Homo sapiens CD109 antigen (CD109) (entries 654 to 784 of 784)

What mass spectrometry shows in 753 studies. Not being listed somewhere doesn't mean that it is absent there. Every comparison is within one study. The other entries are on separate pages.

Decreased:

covalent PIN1 inhibitor CL71 vs DMSO, in cultured human cells: 1.4-fold (n=2)
doxycycline-induced anti-PRSS35 shRNA vs anti-PRSS35 shRNA without doxycycline (DMSO), in extracellular matrix purified from cultured human dermal fibroblasts with inducible shRNA, treated with sorbitol: 2.1-fold (n=3)
rosiglitazone vs solvent control, in adipocytes differentiated in culture from stromal vascular fraction cells of human subcutaneous adipose tissue: 1.7-fold (n=7)
toxic epidermal necrolysis vs healthy skin, in pan-cytokeratin-positive keratinocytes laser-microdissected from FFPE skin biopsies of people: 2.7-fold (n=5)
Barrett's esophagus vs normal esophagus, in esophageal biopsies from humans: 2.6-fold (n=5)
HSV-1 RF (3 h) vs mock, in nuclear fraction of primary human foreskin fibroblasts: 1.5-fold (n=3)
HSV-1 infection 48 h vs 0 h, in human gingival fibroblasts cultured in vitro: 1.6-fold (n=3)
HSV-1 infection 72 h vs 0 h, in human gingival fibroblasts cultured in vitro: 1.9-fold (n=3)
LAMP2A knockdown vs control, in patient-derived human glioblastoma stem cells: 2.7-fold (n=4)
5 µM FRB44 vs untreated, in patient-derived GNS166 glioma stem cells cultured as adherent neural stem cell cultures: 1.6-fold (n=4)
5 µM FRB56 vs untreated, in patient-derived GNS166 glioma stem cells cultured as adherent neural stem cell cultures: 1.7-fold (n=4)
UVA irradiation (24 h) vs unirradiated, in human HaCaT keratinocyte cell line: 1.9-fold (n=5)
gefitinib-resistant HCC827/GR vs parental HCC827, in human HCC827 lung adenocarcinoma cells: 2.5-fold (n=3)
BRG1 knockout after 8 months vs early time point, in human HCT116 colorectal cancer cells: 2.4-fold (n=2)
FLAG-UPF3A overexpression vs wild type, in human HEK293 cells: quantified only in wild type (n=4)
BI03058451 (1 µM, 24 h) vs DMSO, in human HEK293 cells: 2.1-fold (n=3)
cycloheximide (100 µg/ml, 24 h) vs DMSO, in human HEK293 cells: 2.1-fold (n=3)
CC-885 (1 µM, 24 h) vs DMSO, in human HEK293 cells: 2.1-fold (n=3)
chronic heat stress 39 °C for 1 day vs 37 °C, Hsp90α knockout, in human HEK293T cells: 1.8-fold (n=3)
miR-34a vs negative control siRNA, in human HEK293T cells: 1.3-fold (n=5)
abasic-modified miR-34a vs negative control siRNA, in human HEK293T cells: 1.4-fold (n=5)
HCMV infection (48 h) vs mock, in wild-type cells, in human HFF-1 foreskin fibroblasts: 1.6-fold (n=4)
HCMV infection (72 h) vs mock, in wild-type cells, in human HFF-1 foreskin fibroblasts: 1.8-fold (n=4)
HCMV infection (48 h) vs mock, in ZAP knockout cells, in human HFF-1 foreskin fibroblasts: 1.5-fold (n=4)
HCMV infection (72 h) vs mock, in ZAP knockout cells, in human HFF-1 foreskin fibroblasts: 2.1-fold (n=4)
monkeypox virus infection (24 h) vs mock infection (24 h), in human HFF-1 foreskin fibroblast cells: 2.2-fold (n=5)
vaccinia virus infection (18 h) vs mock, in human HFFF-TERT fibroblasts, cell-surface glycoprotein enrichment: 1.8-fold (n=2)
MVA infection (12 h) vs mock-infected, in human HFFF-TERT telomerase-immortalised foreskin fibroblasts: 1.3-fold (n=2)
NCGC-6782 (1 µM, 24 h) vs DMSO, in human HT-1080 cells: 1.8-fold (n=4)
15 h (M/early G1) vs 0 h after release from palbociclib arrest, in human hTERT-RPE-1 cells synchronised with palbociclib: 1.6-fold (n=2)
Inflachromene (5 days) vs untreated, in proliferative early-passage human IMR90 lung fibroblasts: 1.9-fold (n=3)
serum starvation (0.01% FBS, 1 day) vs complete medium, in proliferative early-passage human IMR90 lung fibroblasts: 1.7-fold (n=3)
8 uM Bortezomib (4 h) vs untreated, senescent cells, in human IMR90 lung fibroblasts: 1.6-fold (n=4)
day 2 vs day 0 of neuronal differentiation, in H9 human embryonic stem cells differentiating into induced neurons by NGN2 induction: 2.1-fold (n=2)
day 4 vs day 0 of neuronal differentiation, in H9 human embryonic stem cells differentiating into induced neurons by NGN2 induction: 4.8-fold (n=2)
day 6 vs day 0 of neuronal differentiation, in H9 human embryonic stem cells differentiating into induced neurons by NGN2 induction: 7.8-fold (n=2)
day 8 vs day 0 of neuronal differentiation, in H9 human embryonic stem cells differentiating into induced neurons by NGN2 induction: 7.3-fold (n=2); this study has 2 more such comparisons
iPSC 201B7 vs parental dermal fibroblasts, in human induced pluripotent stem cells 201B7 vs human dermal fibroblasts HDF1388 in culture: 68-fold (n=3)
aneurysm tissue without thrombus vs control aorta, in infrarenal abdominal aorta tissue from human adults: 1.8-fold (n=5)
IFNγ plus LPS (48 h) vs untreated, in macrophages differentiated from human induced pluripotent stem cells: quantified only in M0 untreated (n=3)
IL-4 (48 h) vs untreated, in macrophages differentiated from human induced pluripotent stem cells: 2.3-fold (n=3)
day 3 of neuronal differentiation vs undifferentiated iPSCs, in human KOLF2.1J iPSCs differentiated into neurons in culture: quantified only in day 0 (n=5)
day 21 of neuronal differentiation vs undifferentiated iPSCs, in human KOLF2.1J iPSCs differentiated into neurons in culture: 1400-fold (n=5)
apical-out suspension culture vs Matrigel culture, both in differentiation medium for 6 days, in human jejunal enteroids derived from adult stem cells: quantified only in Matrigel enteroids (n=4)
pitavastatin plus GGPP vs pitavastatin alone, in BRAF-inhibitor resistant cells, in human K029A melanoma cells: 1.7-fold (n=3)
LNCaP prostate cancer cells vs benign RWPE-1 cells, both in MEM, in human LNCaP prostate cancer cells vs human RWPE-1 benign prostate epithelial cells: quantified only in RWPE-1 MEM (n=3)
idiopathic pulmonary fibrosis vs control, in lung tissue biopsies from adult patients: 1.9-fold (n=11)
lung tumor vs normal tumor-adjacent tissue, in lung tissue of non-small cell lung cancer patients: 2.3-fold (n=25)
transformed M1B26 cells vs MCF10A cells, in FACS-sorted green-labelled human M1B26 cells (transformed MCF10A derivative) vs FACS-sorted red-labelled human MCF10A breast epithelial cells: 1.7-fold (n=5)
doxycycline-induced expanded PABPN1 (Ala16) vs vehicle, in soluble nuclear fraction of human MB135 myoblasts with inducible PABPN1 Ala16: 1.6-fold (n=3)
long-term estrogen-deprived (LTED) vs parental, both serum-starved and unstimulated, in human MCF7 breast cancer cells: 9.7-fold (n=3)
long-term estrogen-deprived (LTED) cells in their own estrogen-free medium vs parental cells in normal medium, in human MCF7 breast cancer cells: quantified only in parental (n=3)
tamoxifen-resistant (TAMR) cells with 4-hydroxytamoxifen vs parental cells in normal medium, in human MCF7 breast cancer cells: quantified only in parental (n=3)
long-term estrogen deprivation vs parental regular medium, in human MCF7 breast cancer cells: 4-fold (n=3)
palbociclib (7 days) vs DMSO, in serum-free culture medium of human MDA-MB-231 breast cancer cells: 1.6-fold (n=3)
MDA-MB-231 triple-negative breast cancer cells vs non-tumorigenic MCF-10A cells, in human MDA-MB-231 breast cancer cells vs human MCF-10A breast epithelial cells: 2.8-fold (n=9)
CPYPP (10 µM, 24 h) vs untreated, in human MDA-MB-435 cells: 1.6-fold (n=2)
CD44 siRNA knockdown vs control, in human MDA-MB-468 breast cancer cells: 1.8-fold (n=3)
M1 polarization (LPS + IFN-gamma) vs M2 polarization (IL-4 + IL-13), in in vitro polarized macrophages derived from blood monocytes of healthy donors: 3.3-fold (n=3)
IGF1 supplementation vs none, day 3 of differentiation, in primary human myotubes differentiated in culture from skeletal muscle myoblasts in serum-free medium: 1.9-fold (n=4)
IGF1 supplementation vs none, day 5 of differentiation, in primary human myotubes differentiated in culture from skeletal muscle myoblasts in serum-free medium: 1.8-fold (n=4)
IGF1 supplementation vs none, day 8 of differentiation, in primary human myotubes differentiated in culture from skeletal muscle myoblasts in serum-free medium: 1.8-fold (n=4)
IGF1 supplementation vs none, day 9 of differentiation, in primary human myotubes differentiated in culture from skeletal muscle myoblasts in serum-free medium: 1.6-fold (n=4); this study has 2 more such comparisons
IFN-γ (48 h) vs no IFN-γ, both with PTP4A1 siRNA, in human NCI-H1944 lung adenocarcinoma cells: 1.3-fold (n=3)
compound T (48 h) vs DMSO, in human NCI-H660 cells: 1.6-fold (n=3)
radioresistant OE33R vs parental radiosensitive OE33P, in human OE33 oesophageal adenocarcinoma cells: 3.2-fold (n=4)
RMC-7977 (168 h) vs DMSO, in human PANC-1 pancreatic cancer cells: 1.9-fold (n=3)
PC3 prostate cancer cells vs benign RWPE-1 cells, both in MEM, in human PC3 prostate cancer cells vs human RWPE-1 benign prostate epithelial cells: 2.1-fold (n=3)
day 3 vs day 0 of neuronal induction, 2D culture, in human ReNcell neural stem cells differentiated into neurons: 1.8-fold (n=2)
day 8 vs day 0 of neuronal induction, 2D culture, in human ReNcell neural stem cells differentiated into neurons: 2.5-fold (n=2)
day 18 vs day 0 of neuronal induction, 2D culture, in human ReNcell neural stem cells differentiated into neurons: 3.4-fold (n=2)
day 3 vs day 0 of neuronal induction, 3D culture, in human ReNcell neural stem cells differentiated into neurons: 1.7-fold (n=2); this study has 2 more such comparisons
KSFM vs MEM culture medium in RWPE-1 cells, in human RWPE-1 benign prostate epithelial cells: 1.6-fold (n=3)
CTCF degradation by IAA (12 h) vs untreated, in human SEM B-cell acute lymphoblastic leukemia cells carrying an auxin-inducible degron on CTCF: 1.4-fold (n=3)
CTCF degradation by IAA (24 h) vs untreated, in human SEM B-cell acute lymphoblastic leukemia cells carrying an auxin-inducible degron on CTCF: 1.7-fold (n=3)
CTCF degradation by IAA (48 h) vs untreated, in human SEM B-cell acute lymphoblastic leukemia cells carrying an auxin-inducible degron on CTCF: 1.8-fold (n=3)
ST8Sia2 siRNA silencing vs transfection reagent alone, both infected with T. cruzi, in human SH-SY5Y neuroblastoma cells infected with Trypanosoma cruzi: 2-fold (n=3)
differentiation for 10 days vs undifferentiated, wild type, in human SH-SY5Y neuroblastoma cells: 2.2-fold (n=3)
MPP8 knockout vs non-targeting control, in human SK-N-BE2 neuroblastoma cells expressing Cas9: 1.9-fold (n=3)
periprosthetic joint infection vs non-infectious arthroplasty failure, in sonicate fluid from arthroplasty components removed at revision surgery from people: 4.1-fold (n=24)
MZ1-resistant vs parental, in human SUM159 breast cancer cells: 1.7-fold (n=4)
CPSF6 knockdown vs non-silencing control, both at 32 °C, in human U-2 OS osteosarcoma cells: 1.6-fold (n=4)
39 °C vs 37 °C in non-silencing control cells, in human U-2 OS osteosarcoma cells: 1.5-fold (n=4)

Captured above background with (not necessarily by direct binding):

AHA-labeled newly synthesized protein enrichment vs methionine-only negative control, both untreated, in newly synthesized proteins enriched by click chemistry from culture medium of human A375 melanoma cells: quantified only in AHA control (n=4)
HA-calnexin pull-down vs HA tag alone, mock-infected, in anti-HA pull-downs from human A549 cells constitutively expressing HA-tagged proteins: quantified only in CNX mock (n=4)
biotin-labelled surface pull-down vs no-biotin control, in surface-biotinylated proteins from immortalized human astrocyte cell line: quantified only in Astro biotin (n=3)
anti-PD-L1 proximity biotinylation pull-down vs IgG1 isotype control, in streptavidin pull-downs of surface proximity-biotinylated proteins from human BLM melanoma cells: 3.5-fold (n=3)
nanoparticle set B enrichment vs no nanoparticles, in human cerebrospinal fluid peptides in the flow-through of mixed-mode anion exchange glycopeptide enrichment: 3.9-fold (n=2)
furan-biotin BF with NBS oxidation vs DMSO only, in avidin pull-downs from cultured human epithelial cells surface-labelled on ice: quantified only in BF + NBS (n=3)
mature ISG15 bait vs eDHFR bait, both with interferon-α for 24 h, in anti-FLAG Virotrap particle pull-downs from human HEK293T cells: 2.2-fold (n=4)
ISG15 precursor bait vs eDHFR bait, both with interferon-α for 24 h, in anti-FLAG Virotrap particle pull-downs from human HEK293T cells: 2-fold (n=4)
TMEM192-3xHA vs TMEM192-2xFLAG IP, in TECPR2 mutant cells, in lysosome immunoprecipitations from human 293T cells expressing tagged TMEM192: 3.1-fold (n=4)
biotinylated glycoproteins vs non-biotinylated background, parental cells, in cell surface of human 293T cells: 260-fold (n=4)
biotinylated glycoproteins vs non-biotinylated background, TECPR2 mutant cells, in cell surface of human 293T cells: 510-fold (n=4)
TLR7 probe vs IgG control, in streptavidin pull-downs of cell-surface proximity-labelled human MEL562 melanoma cells: 21-fold (n=3)
biotin-labelled surface pull-down vs no-biotin control, in surface-biotinylated proteins from human NCH82 glioblastoma cells: quantified only in NCH82 biotin (n=3)
Ac4GalNAz-labelled pull-down vs vehicle (DMSO) pull-down, in streptavidin pull-downs of newly synthesized extracellular matrix proteins from human NCI-H358 lung carcinoma cells grown in decellularized rat lung scaffolds: 5.8-fold (n=3)
Ac4GalNAz-labelled pull-down vs vehicle (DMSO) pull-down, in streptavidin pull-downs of newly synthesized extracellular matrix proteins from human NCI-H358 lung carcinoma cell tumoroids: 23-fold (n=4)
YFP-PML pull-down vs wild-type control pull-down, both treated with 1 uM arsenic for 2 h, in anti-GFP nanobody pull-downs from nuclear extracts of human U2OS cells: 3.2-fold (n=4)
biotin-labelled surface pull-down vs no-biotin control, in surface-biotinylated proteins from human U-87 MG glioblastoma cells: quantified only in U87 biotin (n=3)

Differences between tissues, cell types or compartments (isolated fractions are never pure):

embryonal carcinoma cells vs foreskin fibroblasts, in Homo sapiens: quantified only in Fibroblasts (n=3)
anion exchange late peak vs protein extract, in guanidine-HCl extracts of thoracic aortic aneurysm tissue from patients: 1.7-fold higher (n=3)
anion exchange early peak vs protein extract, in guanidine-HCl extracts of thoracic aortic aneurysm tissue from patients: 2.7-fold higher (n=3)
P1 subpopulation vs unfractionated bulk sEVs, in Homo sapiens cardiac progenitor cells extracellular vesicles: 2.2-fold higher (n=4)
P2 subpopulation vs unfractionated bulk sEVs, in Homo sapiens cardiac progenitor cells extracellular vesicles: 1.8-fold higher (n=4)
isolated cerebral vessels vs bulk cortical tissue, in cortical brain tissue of healthy adult humans: 2.9-fold higher (n=4)
cultured fibroblasts vs cultured keratinocytes, in Homo sapiens: 4.3-fold higher (n=5)
exomeres vs extracellular vesicle pellet, 3D culture, in conditioned medium of human DiFi colorectal cancer cells: 26-fold higher (n=3)
supermeres vs extracellular vesicle pellet, 3D culture, in conditioned medium of human DiFi colorectal cancer cells: 9-fold higher (n=3)
embryonic stem cells vs foreskin fibroblasts, in Homo sapiens: quantified only in Fibroblasts (n=3)
fibroblasts vs embryonic stem cells, in Homo sapiens: 12-fold higher (n=3)
fibroblastic foci vs IPF alveoli, in laser-capture microdissected formalin-fixed lung tissue from humans: 4.9-fold lower (n=12)
fibroblasts vs iPSCs, in Homo sapiens: 8.1-fold higher (n=3)
foreskin fibroblasts vs H9 embryonic stem cells, in Homo sapiens: 5.9-fold higher (n=3)
foreskin fibroblasts vs HS980 embryonic stem cells, in Homo sapiens: 6.9-fold higher (n=3)
nuclear vs cytoplasmic fraction, mock-infected, in Homo sapiens foreskin fibroblasts: 1.8-fold higher (n=3)
HBMEC/ciB vs hCMEC/D3 plasma membrane, in Homo sapiens plasma membrane: 2.3-fold higher (n=3)
immortalized HCMEC/D3 cells vs primary HBMVEC, in Homo sapiens: 2.9-fold lower (n=3)
HCT116 vs HCT15 cells, both with BSA vehicle, in Homo sapiens: quantified only in HCT116 BSA (n=6)
nuclear fraction vs cytoplasmic fraction, in Homo sapiens HEK293F cells: 2.9-fold higher (n=4)
HLE cells vs PH5CH hepatocytes, in Homo sapiens: 2.1-fold higher (n=3)
HUVECs vs iPSCs, in Homo sapiens: 20-fold higher (n=3)
KURAMOCHI vs OVSAHO cells, in Homo sapiens: 8.5-fold higher (n=6)
KURAMOCHI vs NIHOVCAR3 cells, in Homo sapiens: 5.1-fold higher (n=6)
KURAMOCHI vs CAOV3 cells, in Homo sapiens: 1.6-fold higher (n=6)
stroma vs tumor epithelium, in Homo sapiens: 2.3-fold higher (n=15)
RS4;11 B-ALL cells vs EBV B lymphoblastoid cells, in Homo sapiens cell surface: 71-fold lower (n=3)
skull vs vertebra, in Homo sapiens: 1.7-fold higher (n=15)
subacromial bursa vs supraspinatus tendon, in Homo sapiens: 1.9-fold lower (n=7)
extracellular vesicles vs whole cell lysate, in Homo sapiens trophectoderm stem cells: 9.8-fold higher (n=6)
whole adipose tissue vs stromal vascular fraction, in Homo sapiens: 2.1-fold higher (n=7)